VIT_03s0091g00970 ADP-ribosylation factor-like protein 8a in Vitis vinifera [D7SXP2]

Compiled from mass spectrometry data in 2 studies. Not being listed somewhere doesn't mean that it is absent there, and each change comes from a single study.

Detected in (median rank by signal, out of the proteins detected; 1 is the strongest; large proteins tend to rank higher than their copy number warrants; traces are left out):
* leaf petiole  no. 1800 of 3900 (1 study)
* leaf petiole (Vitis vinifera with Grapevine red blotch virus)  no. 1900 of 4000 (1 study)

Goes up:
* post-veraison vs pre-veraison, in berry mesocarp of Niagara Rosada grapevine: 4x (n=3)
* post-veraison vs veraison, in berry mesocarp of Niagara Rosada grapevine: 2.6x (n=3)